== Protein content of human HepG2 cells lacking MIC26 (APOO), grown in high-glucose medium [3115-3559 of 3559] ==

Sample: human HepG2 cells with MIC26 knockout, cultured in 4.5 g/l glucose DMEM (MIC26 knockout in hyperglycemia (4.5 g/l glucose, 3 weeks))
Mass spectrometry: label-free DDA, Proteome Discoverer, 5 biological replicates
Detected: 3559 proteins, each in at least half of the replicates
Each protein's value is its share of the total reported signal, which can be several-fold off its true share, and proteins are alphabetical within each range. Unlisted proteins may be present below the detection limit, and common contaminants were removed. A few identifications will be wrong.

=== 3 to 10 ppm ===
ABCB10 – ATP-binding cassette sub-family B member 10, mitochondrial [Q9NRK6]
ABRAXAS2 – BRISC complex subunit Abraxas 2 [Q15018]
AFF4 – AF4/FMR2 family member 4 [Q9UHB7]
AIDA – Axin interactor, dorsalization-associated protein [Q96BJ3]
ALAD – Delta-aminolevulinic acid dehydratase [P13716]
AMPD2 – AMP deaminase 2 [Q01433]
ANK1 – Ankyrin-1 [P16157]
ARPC1A – Actin-related protein 2/3 complex subunit 1A [Q92747]
ATG3 – Ubiquitin-like-conjugating enzyme ATG3 [Q9NT62]
ATG4B – Cysteine protease ATG4B [Q9Y4P1]
ATRX – Transcriptional regulator ATRX [P46100]
BABAM1 – BRISC and BRCA1-A complex member 1 [Q9NWV8]
BHMT2 – S-methylmethionine--homocysteine S-methyltransferase BHMT2 [Q9H2M3]
BRD8 – Bromodomain-containing protein 8 [Q9H0E9]
BRI3BP – BRI3-binding protein [Q8WY22]
CDK5RAP3 – CDK5 regulatory subunit-associated protein 3 [Q96JB5]
CDK9 – Cyclin-dependent kinase 9 [P50750]
CKB – Creatine kinase B-type [P12277]
CNOT3 – CCR4-NOT transcription complex subunit 3 [O75175]
CNOT7 – CCR4-NOT transcription complex subunit 7 [Q9UIV1]
COG5 – Conserved oligomeric Golgi complex subunit 5 [Q9UP83]
COG6 – Conserved oligomeric Golgi complex subunit 6 [Q9Y2V7]
COPS3 – COP9 signalosome complex subunit 3 [Q9UNS2]
CPN2 – Carboxypeptidase N subunit 2 [P22792]
CTSH – Pro-cathepsin H [P09668]
CYFIP2 – Cytoplasmic FMR1-interacting protein 2 [Q96F07]
DDX50 – ATP-dependent RNA helicase DDX50 [Q9BQ39]
DDX51 – ATP-dependent RNA helicase DDX51 [Q8N8A6]
DHRS3 – Short-chain dehydrogenase/reductase 3 [O75911]
DIP2B – Disco-interacting protein 2 homolog B [Q9P265]
DNAJC12 – DnaJ homolog subfamily C member 12 [Q9UKB3]
DRAP1 – Dr1-associated corepressor [Q14919]
DRG2 – Developmentally-regulated GTP-binding protein 2 [P55039]
EIF2D – Eukaryotic translation initiation factor 2D [P41214]
EIF4E2 – Eukaryotic translation initiation factor 4E type 2 [O60573]
EIF4G3 – Eukaryotic translation initiation factor 4 gamma 3 [O43432]
ELOA – Elongin-A [Q14241]
FAM98C – Protein FAM98C [Q17RN3]
FRMD8 – FERM domain-containing protein 8 [Q9BZ67]
FUCA2 – Plasma alpha-L-fucosidase [Q9BTY2]
GAR1 – H/ACA ribonucleoprotein complex subunit 1 [Q9NY12]
GNE – Bifunctional UDP-N-acetylglucosamine 2-epimerase/N-acetylmannosamine kinase [Q9Y223]
GTF2E1 – General transcription factor IIE subunit 1 [P29083]
GTF3C2 – General transcription factor 3C polypeptide 2 [Q8WUA4]
HDDC2 – 5'-deoxynucleotidase HDDC2 [Q7Z4H3]
HDDC3 – Guanosine-3',5'-bis(diphosphate) 3'-pyrophosphohydrolase MESH1 [Q8N4P3]
HIRIP3 – HIRA-interacting protein 3 [Q9BW71]
HOOK1 – Protein Hook homolog 1 [Q9UJC3]
HSP90AA2P – Heat shock protein HSP 90-alpha A2 [Q14568]
ILK – Scaffold protein ILK [Q13418]
INTS7 – Integrator complex subunit 7 [Q9NVH2]
INTS9 – Integrator complex subunit 9 [Q9NV88]
IRF2BPL – Probable E3 ubiquitin-protein ligase IRF2BPL [Q9H1B7]
ITM2C – Integral membrane protein 2C [Q9NQX7]
KCMF1 – E3 ubiquitin-protein ligase KCMF1 [Q9P0J7]
KIAA0319L – Dyslexia-associated protein KIAA0319-like protein [Q8IZA0]
KIAA1217 – Sickle tail protein homolog [Q5T5P2]
LARP7 – La-related protein 7 [Q4G0J3]
LGALS1 – Galectin-1 [P09382]
LIPA – Lysosomal acid lipase/cholesteryl ester hydrolase [P38571]
LYN – Tyrosine-protein kinase Lyn [P07948]
MAN2B1 – Lysosomal alpha-mannosidase [O00754]
MAP1B – Microtubule-associated protein 1B [P46821]
MAPK14 – Mitogen-activated protein kinase 14 [Q16539]
MEAK7 – MTOR-associated protein MEAK7 [Q6P9B6]
MLXIPL – Carbohydrate-responsive element-binding protein [Q9NP71]
MLYCD – Malonyl-CoA decarboxylase, mitochondrial [O95822]
MRPL51 – Large ribosomal subunit protein mL51 [Q4U2R6]
MRPS24 – Small ribosomal subunit protein uS3m [Q96EL2]
MSI2 – RNA-binding protein Musashi homolog 2 [Q96DH6]
MTARC2 – Mitochondrial amidoxime reducing component 2 [Q969Z3]
NAA50 – N-alpha-acetyltransferase 50 [Q9GZZ1]
NARS2 – Asparaginyl-tRNA synthetase [Q96I59]
NAXE – NAD(P)H-hydrate epimerase [Q8NCW5]
NDUFAF1 – Complex I intermediate-associated protein 30, mitochondrial [Q9Y375]
NDUFB2 – NADH dehydrogenase [ubiquinone] 1 beta subcomplex subunit 2, mitochondrial [O95178]
NHLRC2 – NHL repeat-containing protein 2 [Q8NBF2]
NT5C2 – Cytosolic purine 5'-nucleotidase [P49902]
OXA1L – Mitochondrial inner membrane protein OXA1L [Q15070]
P3H3 – Prolyl 3-hydroxylase 3 [Q8IVL6]
PABPC3 – Polyadenylate-binding protein 3 [Q9H361]
PAPOLA – Poly(A) polymerase alpha [P51003]
PBRM1 – Protein polybromo-1 [Q86U86]
PEF1 – Peflin [Q9UBV8]
PHF14 – PHD finger protein 14 [O94880]
PIGS – GPI-anchor transamidase component PIGS [Q96S52]
POLR2D – DNA-directed RNA polymerase II subunit RPB4 [O15514]
PPM1H – Protein phosphatase 1H [Q9ULR3]
PPP1R11 – E3 ubiquitin-protein ligase PPP1R11 [O60927]
PPP2R1B – Serine/threonine-protein phosphatase 2A 65 kDa regulatory subunit A beta isoform [P30154]
PPP2R2A – Serine/threonine-protein phosphatase 2A 55 kDa regulatory subunit B alpha isoform [P63151]
PPP4R3A – Serine/threonine-protein phosphatase 4 regulatory subunit 3A [Q6IN85]
PTPRA – Receptor-type tyrosine-protein phosphatase alpha [P18433]
PTPRS – Receptor-type tyrosine-protein phosphatase S [Q13332]
QTRT2 – Queuine tRNA-ribosyltransferase accessory subunit 2 [Q9H974]
RAB11FIP1 – Rab11 family-interacting protein 1 [Q6WKZ4]
RAB32 – Ras-related protein Rab-32 [Q13637]
RAMAC – RNA guanine-N7 methyltransferase activating subunit [Q9BTL3]
RCC1L – RCC1-like G exchanging factor-like protein [Q96I51]
RFC1 – Replication factor C subunit 1 [P35251]
RFT1 – Man(5)GlcNAc(2)-PP-dolichol translocation protein RFT1 [Q96AA3]
RPL7L1 – Ribosomal protein uL30-like [Q6DKI1]
RPS6KA1 – Ribosomal protein S6 kinase alpha-1 [Q15418]
SCAF4 – SR-related and CTD-associated factor 4 [O95104]
SCYL1 – N-terminal kinase-like protein [Q96KG9]
SH3BP4 – SH3 domain-binding protein 4 [Q9P0V3]
SHMT1 – Serine hydroxymethyltransferase, cytosolic [P34896]
SKIC2 – Superkiller complex protein 2 [Q15477]
SLC12A4 – Solute carrier family 12 member 4 [Q9UP95]
SLC27A2 – Long-chain fatty acid transport protein 2 [O14975]
SLC7A6 – Y+L amino acid transporter 2 [Q92536]
SMARCA1 – SWI/SNF-related matrix-associated actin-dependent regulator of chromatin subfamily A member 1 [P28370]
SMPD4 – Sphingomyelin phosphodiesterase 4 [Q9NXE4]
SNX4 – Sorting nexin-4 [O95219]
SRXN1 – Sulfiredoxin-1 [Q9BYN0]
SYAP1 – Synapse-associated protein 1 [Q96A49]
TACO1 – Translational activator of cytochrome c oxidase 1 [Q9BSH4]
TBC1D15 – TBC1 domain family member 15 [Q8TC07]
TCAF1 – TRPM8 channel-associated factor 1 [Q9Y4C2]
TIMM22 – Mitochondrial import inner membrane translocase subunit Tim22 [Q9Y584]
TMX4 – Thioredoxin-related transmembrane protein 4 [Q9H1E5]
TRIOBP – TRIO and F-actin-binding protein [Q9H2D6]
UBE4A – Ubiquitin conjugation factor E4 A [Q14139]
UFM1 – Ubiquitin-fold modifier 1 [P61960]
URB1 – Nucleolar pre-ribosomal-associated protein 1 [O60287]
USP8 – Ubiquitin carboxyl-terminal hydrolase 8 [P40818]
UTP25 – U3 small nucleolar RNA-associated protein 25 homolog [Q68CQ4]
VBP1 – Prefoldin subunit 3 [P61758]
WDR70 – WD repeat-containing protein 70 [Q9NW82]
WWP2 – NEDD4-like E3 ubiquitin-protein ligase WWP2 [O00308]
XXYLT1 – Xyloside xylosyltransferase 1 [Q8NBI6]
YIPF6 – Protein YIPF6 [Q96EC8]
YTHDF1 – YTH domain-containing family protein 1 [Q9BYJ9]
ZDHHC5 – Palmitoyltransferase ZDHHC5 [Q9C0B5]
ZW10 – Centromere/kinetochore protein zw10 homolog [O43264]

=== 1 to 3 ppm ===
ABCB6 – ATP-binding cassette sub-family B member 6 [Q9NP58]
ABHD10 – Palmitoyl-protein thioesterase ABHD10, mitochondrial [Q9NUJ1]
ABITRAM – Protein Abitram [Q9NX38]
ACTR1B – Beta-centractin [P42025]
AFG2B – ATPase family gene 2 protein homolog B [Q9BVQ7]
AGL – Glycogen debranching enzyme [P35573]
AGO2 – Protein argonaute-2 [Q9UKV8]
ANO6 – Anoctamin-6 [Q4KMQ2]
APP – Amyloid-beta precursor protein [P05067]
ARG1 – Arginase-1 [P05089]
ASCC2 – Activating signal cointegrator 1 complex subunit 2 [Q9H1I8]
ATF1 – Cyclic AMP-dependent transcription factor ATF-1 [P18846]
AZGP1 – Zinc-alpha-2-glycoprotein [P25311]
BLMH – Bleomycin hydrolase [Q13867]
BPTF – Nucleosome-remodeling factor subunit BPTF [Q12830]
BRD2 – Bromodomain-containing protein 2 [P25440]
BTAF1 – TATA-binding protein-associated factor 172 [O14981]
C17orf75 – Protein Njmu-R1 [Q9HAS0]
C1orf226 – Uncharacterized protein C1orf226 [A1L170]
C4BPA – C4b-binding protein alpha chain [P04003]
C5orf22 – UPF0489 protein C5orf22 [Q49AR2]
CA5A – Carbonic anhydrase 5A, mitochondrial [P35218]
CAAP1 – Caspase activity and apoptosis inhibitor 1 [Q9H8G2]
CADM4 – Cell adhesion molecule 4 [Q8NFZ8]
CASP8 – Caspase-8 [Q14790]
CBX4 – E3 SUMO-protein ligase CBX4 [O00257]
CCDC12 – Coiled-coil domain-containing protein 12 [Q8WUD4]
CDIP1 – Cell death-inducing p53-target protein 1 [Q9H305]
CENPF – Centromere protein F [P49454]
CEP131 – Centrosomal protein of 131 kDa [Q9UPN4]
CHLSN – Protein cholesin [Q9BRJ6]
CNOT11 – CCR4-NOT transcription complex subunit 11 [Q9UKZ1]
COG8 – Conserved oligomeric Golgi complex subunit 8 [Q96MW5]
COMMD1 – COMM domain-containing protein 1 [Q8N668]
COMMD2 – COMM domain-containing protein 2 [Q86X83]
COPS9 – COP9 signalosome complex subunit 9 [Q8WXC6]
CRLF1 – Cytokine receptor-like factor 1 [O75462]
CTDSP1 – Carboxy-terminal domain RNA polymerase II polypeptide A small phosphatase 1 [Q9GZU7]
CYP20A1 – Cytochrome P450 20A1 [Q6UW02]
CYP4F3 – Cytochrome P450 4F3 [Q08477]
DAB2 – Disabled homolog 2 [P98082]
DCBLD1 – Discoidin, CUB and LCCL domain-containing protein 1 [Q8N8Z6]
DDX24 – ATP-dependent RNA helicase DDX24 [Q9GZR7]
DNAJC17 – DnaJ homolog subfamily C member 17 [Q9NVM6]
DPEP1 – Dipeptidase 1 [P16444]
DPH2 – 2-(3-amino-3-carboxypropyl)histidine synthase subunit 2 [Q9BQC3]
DSC2 – Desmocollin-2 [Q02487]
DYNLL2 – Dynein light chain 2, cytoplasmic [Q96FJ2]
DYNLT1 – Dynein light chain Tctex-type 1 [P63172]
EFL1 – Elongation factor-like GTPase 1 [Q7Z2Z2]
EHMT2 – Histone-lysine N-methyltransferase EHMT2 [Q96KQ7]
EIF2B3 – Translation initiation factor eIF2B subunit gamma [Q9NR50]
ELMO2 – Engulfment and cell motility protein 2 [Q96JJ3]
ENDOD1 – Endonuclease domain-containing 1 protein [O94919]
ENSEMBL:ENSBTAP00000007350 – (Bos taurus) similar to Complement C4-A precursor
ENSEMBL:ENSBTAP00000018229 – (Bos taurus) 54 kDa protein
ENSEMBL:ENSBTAP00000024146 – (Bos taurus) similar to alpha-2-macroglobulin isoform 1
ERAP2 – Endoplasmic reticulum aminopeptidase 2 [Q6P179]
EXOC5 – Exocyst complex component 5 [O00471]
FADS1 – Acyl-CoA (8-3)-desaturase [O60427]
FAM118B – Protein FAM118B [Q9BPY3]
FAM20B – Glycosaminoglycan xylosylkinase [O75063]
FNDC3A – Fibronectin type-III domain-containing protein 3A [Q9Y2H6]
FOXRED2 – FAD-dependent oxidoreductase domain-containing protein 2 [Q8IWF2]
GATB – Glutamyl-tRNA(Gln) amidotransferase subunit B, mitochondrial [O75879]
GBA1 – Lysosomal acid glucosylceramidase [P04062]
GCFC2 – Intron Large complex component GCFC2 [P16383]
GEMIN7 – Gem-associated protein 7 [Q9H840]
GGA1 – ADP-ribosylation factor-binding protein GGA1 [Q9UJY5]
GNPNAT1 – Glucosamine 6-phosphate N-acetyltransferase [Q96EK6]
GOLPH3 – Golgi phosphoprotein 3 [Q9H4A6]
GPD1L – Glycerol-3-phosphate dehydrogenase 1-like protein [Q8N335]
GPR89B – Golgi pH regulator B [P0CG08]
GPX7 – Glutathione peroxidase 7 [Q96SL4]
GTF2B – Transcription initiation factor IIB [Q00403]
GTF2E2 – Transcription initiation factor IIE subunit beta [P29084]
GTF2H4 – General transcription factor IIH subunit 4 [Q92759]
GTPBP1 – GTP-binding protein 1 [O00178]
GYS1 – Glycogen [starch] synthase, muscle [P13807]
H-INV:HIT000292931
H3-3A – Histone H3.3 [P84243]
HDHD2 – Haloacid dehalogenase-like hydrolase domain-containing protein 2 [Q9H0R4]
HEXIM1 – Protein HEXIM1 [O94992]
HIF1AN – Hypoxia-inducible factor 1-alpha inhibitor [Q9NWT6]
HPRT1 – Hypoxanthine-guanine phosphoribosyltransferase [P00492]
HSPA6 – Heat shock 70 kDa protein 6 [P17066]
HTT – Huntingtin [P42858]
IAH1 – Isoamyl acetate-hydrolyzing esterase 1 homolog [Q2TAA2]
IFI35 – Interferon-induced 35 kDa protein [P80217]
IMPA2 – Inositol monophosphatase 2 [O14732]
INTS1 – Integrator complex subunit 1 [Q8N201]
INTS4 – Integrator complex subunit 4 [Q96HW7]
KDM3B – Lysine-specific demethylase 3B [Q7LBC6]
KIDINS220 – Kinase D-interacting substrate of 220 kDa [Q9ULH0]
KIF13B – Kinesin-like protein KIF13B [Q9NQT8]
KIF1B – Kinesin-like protein KIF1B [O60333]
KIF2A – Kinesin-like protein KIF2A [O00139]
KIF2C – Kinesin-like protein KIF2C [Q99661]
KIFBP – KIF-binding protein [Q96EK5]
LACTB – Serine beta-lactamase-like protein LACTB, mitochondrial [P83111]
LAPTM4A – Lysosomal-associated transmembrane protein 4A [Q15012]
LHPP – Phospholysine phosphohistidine inorganic pyrophosphate phosphatase [Q9H008]
LIN7A – Protein lin-7 homolog A [O14910]
LRCH4 – Leucine-rich repeat and calponin homology domain-containing protein 4 [O75427]
LRRC58 – Leucine-rich repeat-containing protein 58 [Q96CX6]
LSM14B – Protein LSM14 homolog B [Q9BX40]
MAK16 – Protein MAK16 homolog [Q9BXY0]
MAN1A2 – Mannosyl-oligosaccharide 1,2-alpha-mannosidase IB [O60476]
MANEA – Glycoprotein endo-alpha-1,2-mannosidase [Q5SRI9]
MAP2K1 – Dual specificity mitogen-activated protein kinase kinase 1 [Q02750]
MARVELD2 – MARVEL domain-containing protein 2 [Q8N4S9]
MBLAC2 – Acyl-coenzyme A thioesterase MBLAC2 [Q68D91]
MED19 – Mediator of RNA polymerase II transcription subunit 19 [A0JLT2]
MON2 – Protein MON2 homolog [Q7Z3U7]
MPV17 – Mitochondrial inner membrane protein Mpv17 [P39210]
MRI1 – Methylthioribose-1-phosphate isomerase [Q9BV20]
MRPL34 – Large ribosomal subunit protein bL34m [Q9BQ48]
MRPS17 – Small ribosomal subunit protein uS17m [Q9Y2R5]
MRS2 – Magnesium transporter MRS2 homolog, mitochondrial [Q9HD23]
MTERF3 – Transcription termination factor 3, mitochondrial [Q96E29]
MTFR1 – Mitochondrial fission regulator 1 [Q15390]
MTFR1L – Mitochondrial fission regulator 1-like [Q9H019]
MTMR12 – Myotubularin-related protein 12 [Q9C0I1]
MYO1A – Unconventional myosin-Ia [Q9UBC5]
NAA25 – N-alpha-acetyltransferase 25, NatB auxiliary subunit [Q14CX7]
NBAS – NBAS subunit of NRZ tethering complex [A2RRP1]
NBN – Nibrin [O60934]
NCAPH – Condensin complex subunit 2 [Q15003]
NCBP1 – Nuclear cap-binding protein subunit 1 [Q09161]
NDC1 – Nucleoporin NDC1 [Q9BTX1]
NDRG2 – Protein NDRG2 [Q9UN36]
NHSL1 – NHS-like protein 1 [Q5SYE7]
NIP7 – 60S ribosome subunit biogenesis protein NIP7 homolog [Q9Y221]
NKTR – NK-tumor recognition protein [P30414]
NLRX1 – NLR family member X1 [Q86UT6]
NME6 – Nucleoside diphosphate kinase 6 [O75414]
NOL3 – Nucleolar protein 3 [O60936]
NOP53 – Ribosome biogenesis protein NOP53 [Q9NZM5]
NRM – Nurim [Q8IXM6]
NRP1 – Neuropilin-1 [O14786]
NSMCE3 – Non-structural maintenance of chromosomes element 3 homolog [Q96MG7]
NSMCE4A – Non-structural maintenance of chromosomes element 4 homolog A [Q9NXX6]
NUDT16 – U8 snoRNA-decapping enzyme [Q96DE0]
NUDT16L1 – Tudor-interacting repair regulator protein [Q9BRJ7]
NUP54 – Nucleoporin p54 [Q7Z3B4]
NXN – Nucleoredoxin [Q6DKJ4]
ODR4 – Protein odr-4 homolog [Q5SWX8]
OGA – Protein O-GlcNAcase [O60502]
ORC3 – Origin recognition complex subunit 3 [Q9UBD5]
ORM1 – Alpha-1-acid glycoprotein 1 [P02763]
ORM2 – Alpha-1-acid glycoprotein 2 [P19652]
OSTC – Oligosaccharyltransferase complex subunit OSTC [Q9NRP0]
OXSM – 3-oxoacyl-[acyl-carrier-protein] synthase, mitochondrial [Q9NWU1]
PAK1 – Serine/threonine-protein kinase PAK 1 [Q13153]
PALS2 – Protein PALS2 [Q9NZW5]
PANK4 – 4'-phosphopantetheine phosphatase [Q9NVE7]
PCIF1 – mRNA (2'-O-methyladenosine-N(6)-)-methyltransferase [Q9H4Z3]
PDSS2 – All trans-polyprenyl-diphosphate synthase PDSS2 [Q86YH6]
PGAM4 – Probable phosphoglycerate mutase 4 [Q8N0Y7]
PHC2 – Polyhomeotic-like protein 2 [Q8IXK0]
PLCB1 – 1-phosphatidylinositol 4,5-bisphosphate phosphodiesterase beta-1 [Q9NQ66]
PLCG1 – 1-phosphatidylinositol 4,5-bisphosphate phosphodiesterase gamma-1 [P19174]
PLPP3 – Phospholipid phosphatase 3 [O14495]
PM20D2 – Xaa-Arg dipeptidase [Q8IYS1]
POLD1 – DNA polymerase delta catalytic subunit [P28340]
POLR2G – DNA-directed RNA polymerase II subunit RPB7 [P62487]
POLR2J – DNA-directed RNA polymerase II subunit RPB11-a [P52435]
PPIG – Peptidyl-prolyl cis-trans isomerase G [Q13427]
PPTC7 – Protein phosphatase PTC7 homolog [Q8NI37]
PRKAG1 – 5'-AMP-activated protein kinase subunit gamma-1 [P54619]
PRODH2 – Hydroxyproline dehydrogenase [Q9UF12]
PRORP – Mitochondrial ribonuclease P catalytic subunit [O15091]
PRPSAP2 – Phosphoribosyl pyrophosphate synthase-associated protein 2 [O60256]
PSAP – Prosaposin [P07602]
PSME4 – Proteasome activator complex subunit 4 [Q14997]
PTK2 – Focal adhesion kinase 1 [Q05397]
PTPMT1 – Phosphatidylglycerophosphatase and protein-tyrosine phosphatase 1 [Q8WUK0]
PUDP – Pseudouridine-5'-phosphatase [Q08623]
PUS10 – tRNA pseudouridine synthase Pus10 [Q3MIT2]
PXN – Paxillin [P49023]
RAB11A – Ras-related protein Rab-11A [P62491]
RAB3IP – Rab-3A-interacting protein [Q96QF0]
RAB6D – Ras-related protein Rab-6D [Q53S08]
RABL3 – Rab-like protein 3 [Q5HYI8]
RAF1 – RAF proto-oncogene serine/threonine-protein kinase [P04049]
RAP1A – Ras-related protein Rap-1A [P62834]
RAP1GDS1 – Rap1 GTPase-GDP dissociation stimulator 1 [P52306]
RARS2 – Probable arginine--tRNA ligase, mitochondrial [Q5T160]
RBKS – Ribokinase [Q9H477]
RBM28 – RNA-binding protein 28 [Q9NW13]
RBM4B – RNA-binding protein 4B [Q9BQ04]
RBMXL1 – RNA binding motif protein, X-linked-like-1 [Q96E39]
RCVRN – Recoverin [P35243]
RELA – Transcription factor p65 [Q04206]
RELL1 – RELT-like protein 1 [Q8IUW5]
REPS1 – RalBP1-associated Eps domain-containing protein 1 [Q96D71]
RIC8A – Chaperone Ric-8A [Q9NPQ8]
RIOX2 – Ribosomal oxygenase 2 [Q8IUF8]
RNF2 – E3 ubiquitin-protein ligase RING2 [Q99496]
ROMO1 – Reactive oxygen species modulator 1 [P60602]
RPA2 – Replication protein A 32 kDa subunit [P15927]
RPP30 – Ribonuclease P protein subunit p30 [P78346]
RRM1 – Ribonucleoside-diphosphate reductase large subunit [P23921]
RSU1 – Ras suppressor protein 1 [Q15404]
RTN4IP1 – NAD(P)H oxidoreductase RTN4IP1, mitochondrial [Q8WWV3]
RUFY1 – RUN and FYVE domain-containing protein 1 [Q96T51]
S100A13 – Protein S100-A13 [Q99584]
SEC14L2 – SEC14-like protein 2 [O76054]
SEC24B – Protein transport protein Sec24B [O95487]
SIRPA – Tyrosine-protein phosphatase non-receptor type substrate 1 [P78324]
SLC38A10 – Solute carrier family 38 member 10 [Q9HBR0]
SMAD2 – Mothers against decapentaplegic homolog 2 [Q15796]
SNF8 – Vacuolar-sorting protein SNF8 [Q96H20]
SNX15 – Sorting nexin-15 [Q9NRS6]
SOAT1 – Sterol O-acyltransferase 1 [P35610]
SOAT2 – Sterol O-acyltransferase 2 [O75908]
SOWAHC – Ankyrin repeat domain-containing protein SOWAHC [Q53LP3]
SPAG1 – Sperm-associated antigen 1 [Q07617]
SPAG7 – Sperm-associated antigen 7 [O75391]
SPATA20 – Spermatogenesis-associated protein 20 [Q8TB22]
SPG21 – Maspardin [Q9NZD8]
STAG2 – Cohesin subunit SA-2 [Q8N3U4]
STRIP1 – Striatin-interacting protein 1 [Q5VSL9]
STX18 – Syntaxin-18 [Q9P2W9]
SULT1A2 – Sulfotransferase 1A2 [P50226]
SYNE1 – Nesprin-1 [Q8NF91]
SYNJ2 – Synaptojanin-2 [O15056]
TAOK3 – Serine/threonine-protein kinase TAO3 [Q9H2K8]
TGM2 – Protein-glutamine gamma-glutamyltransferase 2 [P21980]
TMED7 – Transmembrane emp24 domain-containing protein 7 [Q9Y3B3]
TMEM106B – Transmembrane protein 106B [Q9NUM4]
TMEM165 – Putative divalent cation/proton antiporter TMEM165 [Q9HC07]
TMEM51 – Transmembrane protein 51 [Q9NW97]
TMF1 – TATA element modulatory factor [P82094]
TNPO3 – Transportin-3 [Q9Y5L0]
TPM1 – Tropomyosin alpha-1 chain [P09493]
TRIM27 – Zinc finger protein RFP [P14373]
TTC17 – Tetratricopeptide repeat protein 17 [Q96AE7]
TTI1 – TELO2-interacting protein 1 homolog [O43156]
TXNDC9 – Thioredoxin domain-containing protein 9 [O14530]
UAP1L1 – UDP-N-acetylhexosamine pyrophosphorylase-like protein 1 [Q3KQV9]
UBR5 – E3 ubiquitin-protein ligase UBR5 [O95071]
UGT2B7 – UDP-glucuronosyltransferase 2B7 [P16662]
URI1 – Unconventional prefoldin RPB5 interactor 1 [O94763]
USP36 – Ubiquitin carboxyl-terminal hydrolase 36 [Q9P275]
USP9X – Ubiquitin carboxyl-terminal hydrolase 9X [Q93008]
VAMP2 – Vesicle-associated membrane protein 2 [P63027]
VPS33B – Vacuolar protein sorting-associated protein 33B [Q9H267]
VRK1 – Serine/threonine-protein kinase VRK1 [Q99986]
WAPL – Wings apart-like protein homolog [Q7Z5K2]
WDR3 – WD repeat-containing protein 3 [Q9UNX4]
YIF1A – Protein YIF1A [O95070]
YIPF4 – Protein YIPF4 [Q9BSR8]
ZNF830 – Zinc finger protein 830 [Q96NB3]

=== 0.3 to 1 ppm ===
AKAP12 – A-kinase anchor protein 12 [Q02952]
APTX – Aprataxin [Q7Z2E3]
BAG5 – BAG family molecular chaperone regulator 5 [Q9UL15]
BORCS6 – BLOC-1-related complex subunit 6 [Q96GS4]
C1orf50 – Uncharacterized protein C1orf50 [Q9BV19]
CHADL – Chondroadherin-like protein [Q6NUI6]
DDO – D-aspartate oxidase [Q99489]
DYNLL1 – Dynein light chain 1, cytoplasmic [P63167]
EIPR1 – EARP and GARP complex-interacting protein 1 [Q53HC9]
ENY2 – Transcription and mRNA export factor ENY2 [Q9NPA8]
ERLEC1 – Endoplasmic reticulum lectin 1 [Q96DZ1]
FBXO7 – F-box only protein 7 [Q9Y3I1]
FHOD1 – FH1/FH2 domain-containing protein 1 [Q9Y613]
FNBP1 – Formin-binding protein 1 [Q96RU3]
GCC1 – GRIP and coiled-coil domain-containing protein 1 [Q96CN9]
INTS14 – Integrator complex subunit 14 [Q96SY0]
ISYNA1 – Inositol-3-phosphate synthase 1 [Q9NPH2]
LOX – Protein-lysine 6-oxidase [P28300]
LPCAT1 – Lysophosphatidylcholine acyltransferase 1 [Q8NF37]
MASTL – Serine/threonine-protein kinase greatwall [Q96GX5]
MGST1 – Microsomal glutathione S-transferase 1 [P10620]
NEDD4 – E3 ubiquitin-protein ligase NEDD4 [P46934]
NFKB1 – Nuclear factor NF-kappa-B p105 subunit [P19838]
OSBPL11 – Oxysterol-binding protein-related protein 11 [Q9BXB4]
PI4KA – Phosphatidylinositol 4-kinase alpha [P42356]
PIR – Pirin [O00625]
PNPLA6 – Patatin-like phospholipase domain-containing protein 6 [Q8IY17]
POLR3C – DNA-directed RNA polymerase III subunit RPC3 [Q9BUI4]
PPP4R1 – Serine/threonine-protein phosphatase 4 regulatory subunit 1 [Q8TF05]
PUM2 – Pumilio homolog 2 [Q8TB72]
RAB35 – Ras-related protein Rab-35 [Q15286]
RAB8B – Ras-related protein Rab-8B [Q92930]
RAD23A – UV excision repair protein RAD23 homolog A [P54725]
RBM47 – RNA-binding protein 47 [A0AV96]
SCFD2 – Sec1 family domain-containing protein 2 [Q8WU76]
SDCBP – Syntenin-1 [O00560]
SERPINE1 – Plasminogen activator inhibitor 1 [P05121]
SPTLC3 – Serine palmitoyltransferase 3 [Q9NUV7]
STAT6 – Signal transducer and activator of transcription 6 [P42226]
SUN1 – SUN domain-containing protein 1 [O94901]
TACC2 – Transforming acidic coiled-coil-containing protein 2 [O95359]
TAMM41 – Phosphatidate cytidylyltransferase, mitochondrial [Q96BW9]
TARS3 – Threonine--tRNA ligase 2, cytoplasmic [A2RTX5]
TAX1BP1 – Tax1-binding protein 1 [Q86VP1]
TBK1 – Serine/threonine-protein kinase TBK1 [Q9UHD2]
TMED2 – Transmembrane emp24 domain-containing protein 2 [Q15363]
TTYH3 – Protein tweety homolog 3 [Q9C0H2]
UBQLN2 – Ubiquilin-2 [Q9UHD9]
ZC3H13 – Zinc finger CCCH domain-containing protein 13 [Q5T200]
ZC3H7B – Zinc finger CCCH domain-containing protein 7B [Q9UGR2]

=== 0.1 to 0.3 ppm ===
AGO1 – Protein argonaute-1 [Q9UL18]
ATRN – Attractin [O75882]
DDX49 – Probable ATP-dependent RNA helicase DDX49 [Q9Y6V7]
MYO19 – Unconventional myosin-XIX [Q96H55]
PDLIM2 – PDZ and LIM domain protein 2 [Q96JY6]
WDR6 – tRNA (34-2'-O)-methyltransferase regulator WDR6 [Q9NNW5]